Neurospora crassa Malate dehydrogenase (tca-15)

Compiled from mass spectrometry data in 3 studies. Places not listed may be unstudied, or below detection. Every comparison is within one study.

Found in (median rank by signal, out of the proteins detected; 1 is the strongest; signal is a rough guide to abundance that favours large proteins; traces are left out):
- conidia: #46 of 3600 (1 study)
- cultured cells: #58 of 3200 (2 studies, 28 to 88)
- mycelium: #110 of 3600 (1 study)